Mus musculus Mki67 Proliferation marker protein Ki-67 (entries 1 to 255 of 510)

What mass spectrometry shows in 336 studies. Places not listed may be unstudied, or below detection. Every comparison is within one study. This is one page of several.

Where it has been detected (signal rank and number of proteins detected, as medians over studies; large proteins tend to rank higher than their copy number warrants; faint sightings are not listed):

- lymph node T cells [no. 10 of 7000 (1 study)]
- B16-F10 cells [no. 28 of 7400 (1 study)]
- MH22a cells [no. 29 of 6300 (1 study)]
- Th2 cells [no. 32 of 7200 (2 studies, 14 to 51)]
- bone marrow pro/pre-B cells [no. 29 of 4200 (1 study)]
- induced regulatory T cells [no. 29 of 3800 (1 study)]
- bone marrow monocytes [no. 57 of 4100 (1 study)]
- colon epithelium (Mus musculus with Citrobacter rodentium) [no. 77 of 6300 (1 study)]
- LLC cells [no. 77 of 5500 (1 study)]
- blood progenitor cells [no. 110 of 8300 (1 study)]
- B16 cells [no. 92 of 5600 (1 study)]
- embryo head [no. 120 of 7400 (1 study)]
- lineage-negative bone marrow cells [no. 110 of 4000 (1 study)]
- cytotoxic T cells [no. 150 of 6600 (5 studies, 130 to 180)]
- MutuDC cells [no. 150 of 6400 (1 study)]
- T-cell blasts [no. 130 of 4100 (1 study)]
- intestinal smooth muscle [no. 67 of 960 (1 study)]
- retinal progenitor cells [no. 150 of 4700 (1 study)]
- muscle satellite cells [no. 120 of 2700 (1 study)]
- blood basophils [no. 140 of 3700 (1 study)]
- AML cells [no. 170 of 5600 (1 study)]
- preMegE bone marrow progenitors [no. 160 of 4200 (1 study)]
- bone marrow neutrophils [no. 160 of 4000 (3 studies, 130 to 800)]
- preCFU-E bone marrow progenitors [no. 170 of 4400 (1 study)]
- Hoxb8-FL cells [no. 140 of 2600 (1 study)]
- immortalized macrophages [no. 210 of 4900 (1 study)]
- anterior presomitic mesoderm [no. 270 of 7500 (1 study)]
- muscle stem cells [no. 260 of 6900 (1 study)]
- posterior presomitic mesoderm [no. 270 of 7400 (1 study)]
- Th17 cells [no. 220 of 4600 (2 studies, 22 to 420)]
- spinal cord neural stem cells [no. 240 of 5400 (1 study)]
- head [no. 290 of 5800 (1 study)]
- Hepa 1-6 cells [no. 360 of 7800 (1 study)]
- bone marrow inflammatory monocytes [no. 340 of 6700 (1 study)]
- embryo [no. 320 of 5700 (1 study)]
- spermatocytes [no. 350 of 7000 (1 study)]
- somites [no. 420 of 7500 (1 study)]
- Ba/F3 cells [no. 340 of 4900 (3 studies, 150 to 650)]
- femur [no. 310 of 3700 (2 studies, 240 to 390)]
- T cells [no. 410 of 6100 (3 studies, 26 to 640)]
- colon epithelial cells [no. 400 of 5800 (4 studies, 140 to 1500)]
- pelvis [no. 460 of 6100 (1 study)]
- E0771 cells [no. 450 of 6000 (1 study)]
- thymus [no. 560 of 7900 (2 studies, 550 to 580)]
- NIH-3T3 cells [no. 450 of 4900 (7 studies, 280 to 2100)]
- intestinal organoids [no. 390 of 3600 (2 studies, 320 to 460)]
- spermatogonia [no. 500 of 5900 (2 studies, 450 to 550)]
- forearm bone [no. 540 of 6400 (1 study)]
- spleen [no. 650 of 7000 (10 studies, middle half 340 to 2000)]
- intestinal crypt (Paneth cell-enriched) [no. 250 of 1000 (1 study)]
- synovial fluid cells [no. 460 of 3100 (1 study)]
- colon crypt stem cells [no. 330 of 1600 (1 study)]
- CD8+ T cells [no. 690 of 6500 (15 studies, middle half 380 to 1300)]
- J774A.1 cells [no. 660 of 5900 (1 study)]
- B cells [no. 730 of 6500 (3 studies, 55 to 3700)]
- bone marrow [no. 470 of 2600 (5 studies, 140 to 1500)]
- BV-2 cells [no. 730 of 6200 (3 studies, 550 to 2900)]
- hematopoietic stem cells [no. 380 of 1500 (3 studies, 160 to 1000)]
- embryonic stem cells [no. 720 of 5000 (21 studies, middle half 500 to 1500)]
- colon absorptive progenitor cells [no. 420 of 1600 (1 study)]
- pre-B cells [no. 580 of 3000 (2 studies, 120 to 1000)]
- LSK hematopoietic stem and progenitor cells [no. 420 of 1500 (1 study)]
- gastruloids [no. 770 of 5000 (1 study)]
- γδT17 cells [no. 850 of 6100 (1 study)]
- RAW264.7 cells [no. 790 of 5100 (4 studies, 290 to 1700)]
- fibroblasts [no. 930 of 6400 (2 studies, 370 to 1500)]
- spleen B cells [no. 900 of 5900 (2 studies, 770 to 1000)]
- neural progenitor cells [no. 750 of 4000 (2 studies, 510 to 980)]
- CGR8 cells [no. 920 of 6000 (1 study)]
- lung adenocarcinoma cells [no. 890 of 5500 (1 study)]
- lung neutrophils [no. 760 of 4000 (2 studies, 530 to 980)]
- lung tumor-derived cells [no. 540 of 1800 (1 study)]
- Neuro-2a cells [no. 1100 of 6900 (3 studies, 320 to 1300)]
- bone marrow stromal cells [no. 370 of 800 (1 study)]
- CLU177 cells [no. 860 of 4100 (1 study)]
- neuroblastoma tumor [no. 1200 of 8200 (2 studies, 1100 to 1300)]
- ileum [no. 1100 of 6100 (1 study)]
- RAW264.7 cells (Mus musculus with Streptococcus suis) [no. 760 of 2800 (1 study)]
- pancreatic cancer organoids [no. 1000 of 5100 (1 study)]
- calvaria [no. 990 of 4600 (1 study)]
- pancreatic epithelial cells [no. 1100 of 5400 (1 study)]
- cardiac outflow tract [no. 1200 of 6200 (1 study)]
- cortical cultures [no. 490 of 1100 (1 study)]
- CD4+ T cells [no. 1300 of 7100 (6 studies, 95 to 2600)]
- kidney medullary cells [no. 970 of 4200 (1 study)]
- Pfa1 cells [no. 970 of 4100 (1 study)]
- cancer-associated fibroblasts [no. 1200 of 5500 (1 study)]
- MEF cells [no. 1200 of 5100 (1 study)]
- pluripotent stem cells [no. 1400 of 7000 (1 study)]
- Pfa1 embryonic fibroblasts [no. 860 of 2800 (1 study)]
- tenocytes [no. 1400 of 6200 (1 study)]
- BMA3.1A7 cells [no. 1300 of 5500 (1 study)]
- bone marrow-derived macrophages [no. 1300 of 5600 (8 studies, middle half 580 to 1700)]
- cortical thymic epithelial cells [no. 980 of 2900 (1 study)]
- intestinal crypts [no. 1100 of 3800 (2 studies, 1000 to 1200)]
- Hoxb8 progenitor cells [no. 1300 of 4800 (1 study)]
- activated CD4+ T cells [no. 1300 of 4600 (2 studies, 470 to 2100)]
- proximal colon [no. 1500 of 5900 (1 study)]
- blood myeloid cells [no. 1500 of 6000 (1 study)]
- MIN6 cells [no. 1400 of 5600 (2 studies, 650 to 2200)]
- distal colon [no. 1500 of 6000 (1 study)]
- hematopoietic progenitor cells [no. 1600 of 6600 (1 study)]
- IMG microglial cells [no. 1800 of 7700 (2 studies, 1500 to 2000)]
- peritoneal mast cells [no. 1400 of 4700 (1 study)]
- monocytic MDSCs [no. 900 of 1900 (1 study)]
- hepatoma cells [no. 1900 of 8600 (1 study)]
- kidney abscess (Mus musculus with Staphylococcus aureus) [no. 960 of 2100 (1 study)]
- NSC-34 cells [no. 1700 of 6300 (1 study)]
- round spermatids [no. 1800 of 7000 (1 study)]
- mIMCD-3 cells [no. 1500 of 5100 (2 studies, 170 to 2900)]
- GT1-7 cells [no. 1400 of 4200 (1 study)]
- splenic CD4+ T cells [no. 910 of 1700 (1 study)]
- LM3 cells [no. 1800 of 5800 (1 study)]
- CT26 cells [no. 1100 of 2100 (1 study)]
- activated splenocytes [no. 1700 of 5000 (1 study)]
- mast cells [no. 1900 of 6600 (1 study)]
- blastocyst [no. 1700 of 5100 (2 studies, 1000 to 2400)]
- immortalized bone marrow-derived macrophages [no. 1600 of 4300 (4 studies, 1300 to 1900)]
- lung tumor [no. 1800 of 5000 (2 studies, 46 to 3500)]
- tail tendon [no. 1200 of 2300 (1 study)]
- embryonic fibroblasts [no. 1900 of 5500 (19 studies, middle half 1300 to 2300)]
- small intestine epithelium [no. 1700 of 4200 (2 studies, 1300 to 2100)]
- natural killer cells [no. 1800 of 4600 (2 studies, 1400 to 2100)]
- cortical GFP-negative cells [no. 1700 of 3900 (2 studies, 1100 to 2200)]
- neural retina [no. 2100 of 6200 (2 studies, 780 to 3400)]
- AML12 cells [no. 1700 of 4100 (3 studies, 1300 to 1800)]
- KP-1 cells [no. 1600 of 3600 (1 study)]
- skeletal muscle [no. 2000 of 5100 (2 studies, 780 to 3300)]
- abscess interface (Mus musculus with Staphylococcus aureus) [no. 1300 of 2200 (1 study)]
- intestine [no. 2500 of 7800 (2 studies, 1800 to 3200)]
- KPK cells [no. 1800 of 3700 (1 study)]
- macrophages [no. 2200 of 5500 (2 studies, 1900 to 2400)]
- primary myoblasts [no. 2100 of 5000 (2 studies, 710 to 3500)]
- neural stem cells [no. 1900 of 4000 (3 studies, 1200 to 5000)]
- inhibitory forebrain neurons [no. 1900 of 3800 (1 study)]
- Hoxb8-derived neutrophils [no. 1900 of 3900 (1 study)]
- activated B cells [no. 2700 of 7800 (2 studies, 1000 to 4500)]
- ML-1 cells [no. 2700 of 7000 (1 study)]
- lung [no. 2600 of 6600 (3 studies, 2500 to 4300)]
- osteoclasts [no. 1900 of 3400 (1 study)]
- C2C12 cells [no. 2800 of 7200 (1 study)]
- bone marrow-derived dendritic cells [no. 1900 of 3200 (1 study)]
- colon [no. 3200 of 8800 (3 studies, 940 to 3400)]
- bEnd.3 cells [no. 2500 of 5300 (2 studies, 1800 to 3200)]
- pancreatic cancer cells [no. 2900 of 7100 (1 study)]
- gastric epithelial cells [no. 2300 of 4400 (1 study)]
- naive CD4+ T cells [no. 2300 of 4200 (2 studies, 2200 to 2300)]
- peritoneal exudate cells [no. 2400 of 4700 (1 study)]
- podocytes [no. 2100 of 3500 (1 study)]
- cecum [no. 2300 of 4200 (1 study)]
- N9 microglia [no. 2900 of 6300 (1 study)]
- fetal liver HSPCs [no. 2200 of 3800 (1 study)]
- Paneth cells [no. 2500 of 4600 (1 study)]
- Paneth cells (Mus musculus with Salmonella enterica) [no. 2500 of 4600 (1 study)]
- jejunum [no. 3100 of 6700 (2 studies, 2200 to 4000)]
- intestinal epithelial cells [no. 3300 of 7300 (1 study)]
- preosteoclasts [no. 2900 of 5600 (1 study)]
- spinal cord macrophages [no. 3600 of 8400 (1 study)]
- mesangial cells [no. 2400 of 3500 (1 study)]
- lung fibroblasts [no. 3500 of 7100 (1 study)]
- glomerulus [no. 2900 of 5000 (2 studies, 2300 to 3600)]
- epididymal white adipose tissue [no. 3000 of 4800 (1 study)]
- stomach [no. 3800 of 7700 (2 studies, 3200 to 4400)]
- large intestine [no. 3800 of 7300 (1 study)]
- paw skin [no. 3800 of 6900 (2 studies, 3500 to 4100)]
- Hoxb8-derived macrophages [no. 3300 of 5100 (2 studies, 2400 to 4200)]
- small intestine [no. 3600 of 6000 (2 studies, 2600 to 4500)]
- cortical neurons [no. 3700 of 6000 (1 study)]
- spinal cord stem cell cultures [no. 3400 of 4900 (1 study)]
- brain [no. 3800 of 5600 (3 studies, 1500 to 4500)]
- mini-oocytes [no. 4000 of 6000 (1 study)]
- ovary [no. 4300 of 6900 (2 studies, 4100 to 4400)]
- cortical astrocytes [no. 4500 of 6500 (1 study)]
- gonadal white adipocytes [no. 5300 of 7600 (1 study)]
- testis [no. 5800 of 8900 (2 studies, 4300 to 7200)]

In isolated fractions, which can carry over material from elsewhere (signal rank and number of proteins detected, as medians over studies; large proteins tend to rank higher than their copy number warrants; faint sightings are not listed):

- embryonic stem cells, mitotic chromosomes [no. 19 of 3100 (1 study)]
- early differentiated embryonic stem cells, chromatin [no. 67 of 4200 (1 study)]
- embryonic stem cells, nuclear extract [no. 62 of 3200 (2 studies, 35 to 88)]
- epiblast stem cells, chromatin [no. 75 of 4000 (1 study)]
- embryonic stem cells, acid-extracted histones [no. 66 of 1200 (1 study)]
- embryonic stem cells, chromatin [no. 160 of 3400 (6 studies, 53 to 260)]
- pancreas, soluble fraction [no. 230 of 4000 (1 study)]
- pluripotent stem cells, chromatin [no. 300 of 5600 (1 study)]
- MH-S cells, extracellular vesicles [no. 340 of 4300 (1 study)]
- embryonic fibroblasts, chromatin gradient fraction 4 [no. 240 of 1900 (1 study)]
- cytotoxic T cells, culture medium [no. 180 of 1000 (1 study)]
- embryonic fibroblasts, chromatin gradient fraction 2 [no. 270 of 1900 (1 study)]
- neocortex, polysomes [no. 290 of 2000 (1 study)]
- embryonic fibroblasts, chromatin gradient fraction 3 [no. 220 of 990 (1 study)]
- stem cells, chromatin [no. 480 of 4600 (1 study)]
- embryonic stem cells, nucleus [no. 500 of 4200 (3 studies, 26 to 640)]
- MC38 cells, culture medium [no. 320 of 1800 (1 study)]
- T-cell blasts, exosomes [no. 440 of 3100 (1 study)]
- leptotene/zygotene spermatocytes, chromatin [no. 320 of 1700 (1 study)]
- blood plasma, extracellular vesicles [no. 360 of 1500 (1 study)]
- RAW264.7 cells, phagosomes [no. 510 of 2800 (1 study)]
- induced regulatory T cells, cell surface [no. 470 of 2400 (1 study)]
- T-cell blasts, T-cell immunological synaptosomes [no. 660 of 3300 (1 study)]
- bone marrow neutrophils, neutrophil extracellular traps [no. 1200 of 4600 (1 study)]
- C2C12 cells, nucleus [no. 1500 of 5800 (1 study)]
- bone marrow, cytoplasm [no. 1800 of 7300 (1 study)]
- bone marrow, membranes [no. 2200 of 8500 (1 study)]

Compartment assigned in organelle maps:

- nucleus, including nuclear pore complex [cortical neurons]
- nuclear pore complex/nuclear [primary neurons]

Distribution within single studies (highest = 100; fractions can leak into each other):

- blastocyst 100, morula 44, 8-cell embryo 43, 4-cell embryo 36, down to MII oocytes 15
- BV-2 cells 100, cultured microglia 1, microglia 1
- spleen 100, bone marrow 92, small intestine 39, large intestine 26, down to lung 16
- fractions of neural stem cells: nucleus 100, cytosol 7, whole 4

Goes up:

- Cmtr1 conditional knockout vs control [naive CD4 T cells from mouse lymph nodes, FACS sorted and activated for 20 h on plate-bound anti-CD3 and anti-CD28]: 1.4× (n=4)
- LPS + IL-4 stimulation vs naive [primary B cells from mouse lymph nodes, activated in culture]: 11× (n=3)
- LPS and IL-4 (24 h) vs naive [CD19+ B cells sorted from lymph nodes of adult C57BL/6 mice]: 6.5× (n=3)
- anti-CD40 (40 h) vs naive [B cells purified from lymph nodes of adult C57BL/6 mice]: 8.3× (n=3)
- anti-CD40 + IL-4 (40 h) vs naive [B cells purified from lymph nodes of adult C57BL/6 mice]: 32× (n=3)
- anti-IgM (40 h) vs naive [B cells purified from lymph nodes of adult C57BL/6 mice]: 41× (n=3)
- anti-IgM + anti-CD40 (40 h) vs naive [B cells purified from lymph nodes of adult C57BL/6 mice]: 36× (n=3); this study has 2 more such comparisons
- Candida albicans infection (5 days) vs PBS injection [flow-sorted bone marrow neutrophils of adult mice]: 1.8× (n=3)
- 4 weeks vs 1 week of age [brain of C57BL/6J mice]: 2.6× (n=9)
- T-cadherin siRNA vs control siRNA [C2C12 mouse myotubes]: 2.1× (n=4)
- Acly shRNA knockdown vs control [mouse C3H10T1/2 cells]: 1.9× (n=3)
- CD3/CD28 stimulation for 48 h vs not stimulated, Foxk1 knockout [CD8+ T cells from wild-type mice]: 16× (n=4)
- Citrobacter rodentium infection (14 days) vs uninfected, in Dhps floxed mice [isolated colonic epithelial cells of mice]: 4.9× (n=4)
- CRM12 C. rodentium-attached cells (6 dpi) vs uninfected [EpCAM+ colonic epithelial cells sorted from distal colon of C57BL/6 mice]: 1.5× (n=3)
- CYLD-deficient vs wild-type, day 4 of reprogramming [mouse embryonic fibroblasts and early iPSC colonies during reprogramming with Yamanaka factors]: 2.2× (n=3)
- 24 h of epiblast-like cell induction vs untreated [mouse embryonic stem cells (E14TG2a) differentiated towards epiblast-like cells]: 1.5× (n=4)
- 48 h of epiblast-like cell induction vs untreated [mouse embryonic stem cells (E14TG2a) differentiated towards epiblast-like cells]: 1.5× (n=4)
- 72 h of epiblast-like cell induction vs untreated [mouse embryonic stem cells (E14TG2a) differentiated towards epiblast-like cells]: 1.7× (n=4)
- Kras G12D induction (doxycycline 24 h) vs uninduced [organic phase (non-RNA-bound) protein fraction (OOPS) of mouse iKras pancreatic ductal adenocarcinoma cells]: 2.3× (n=8)
- wild-type Citrobacter rodentium infection vs uninfected [intestinal epithelial cells isolated from the colon of mice]: 2.6× (n=2)
- anti-THSD7A IgG vs control IgG, in wild-type mice [isolated glomeruli of mice]: 3.5× (n=7)
- CDAHFD vs regular chow [liver of mice]: 3.9× (n=6)
- CCl4 vs olive oil control [liver of male C57BL/6 mice]: 1.7× (n=3)
- bleomycin vs saline, in Vcan heterozygous mice [lung tissue of mice]: 1.7× (n=3)
- 4T1 tumor-bearing sham-irradiated vs non-tumor-bearing control [lungs of adult female Balb/c mice]: 6× (n=4)
- 24 h activation with anti-CD3/CD28 vs resting, young mice [naive CD4+ T cells purified from spleens of mice]: quantified only in young activated (n=3)
- G2 and M phase vs G1 phase [mouse NIH3T3 fibroblasts, fixed and sorted by cell cycle phase]: 1.6× (n=4)
- postnatal day 5 vs day 2 [oocytes isolated from mouse ovaries]: 4× (n=6)
- cerulein-induced acute pancreatitis vs sham [pancreas of mice]: quantified only in AP (n=6)
- Psmb7 knockout vs ROSA control knockout, both stimulated with LPS [RAW264.7-Dox-Cas9 mouse macrophage cells with Cas9 induced by doxycycline]: 1.9× (n=3)
- Pkp2 conditional knockout vs control [right ventricle of mice]: 1.4× (n=5)
- spared nerve injury vs sham surgery, 14 days after [sciatic nerve of 4-week-old female mice]: quantified only in female 4w SNI d14 (n=5)
- activated (CD11a-positive) vs control (CD11a-negative) CD4+ T cells, in wild-type mice [flow-sorted splenic CD4+ T cells from Plasmodium chabaudi-infected mice at day 6 of infection]: 7.8× (n=3)
- activated (CD11a-positive) vs control (CD11a-negative) CD4+ T cells, in P2rx7 knockout mice [flow-sorted splenic CD4+ T cells from Plasmodium chabaudi-infected mice at day 6 of infection]: 12× (n=3)

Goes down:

- Eif4a1 knockout vs wild type [splenic B cells from Cd23-cre mice activated for 24 h on CD40L-expressing feeder cells with IL-4]: 3.3× (n=3)
- rapamycin vs no rapamycin, both with anti-IgM + anti-CD40 + IL-4 [primary B cells from mouse lymph nodes, activated in culture]: 8.8× (n=3)
- MYCi361 vs untreated, both activated [primary B cells from mouse lymph nodes]: 5.6× (n=3)
- TLR9 ligand added vs none, in wild-type B cells stimulated with anti-IgM and anti-CD40 [splenic CD23+ B cells from mice, purified and stimulated in vitro]: 1.6× (n=4)
- TLR9 ligand added vs none, in Rock1 knockout B cells stimulated with anti-IgM and anti-CD40 [splenic CD23+ B cells from mice, purified and stimulated in vitro]: 1.7× (n=4)
- adenine-induced chronic kidney disease vs control diet, both vehicle-treated [tibial bone marrow of adult male C57BL/6JCrl mice]: 1.5× (n=5)
- Compound 27 Elovl1 inhibitor (5 days) vs vehicle [cytoplasmic fraction of bone marrow cells from INR leukemic mice co-cultured with bone marrow endothelial cells]: 1.9× (n=3)
- Compound 27 Elovl1 inhibitor (7 days) vs vehicle [membrane fraction of bone marrow cells from INR leukemic mice co-cultured with bone marrow endothelial cells]: 4.8× (n=3)
- leukemia with heterozygous mutant IL7R vs control pro/pre-B cells [sorted CD45-intermediate B220-intermediate IgM-negative pro- and pre-B cell precursors from bone marrow of mice]: 2.1× (n=3)
- leukemia with homozygous mutant IL7R vs control pro/pre-B cells [sorted CD45-intermediate B220-intermediate IgM-negative pro- and pre-B cell precursors from bone marrow of mice]: 2× (n=3)
- 24 h starvation vs untreated [cultured Kras-driven mouse cancer cells (PMXS vector control line)]: 1.3× (n=3)
- CD3/CD28 activation for 24 h vs non-stimulated, empty vector [primary CD4+ T cells from mice transduced with an empty vector]: 2.2× (n=4)
- CD3/CD28 activation for 48 h vs non-stimulated, empty vector [primary CD4+ T cells from mice transduced with an empty vector]: 2.5× (n=4)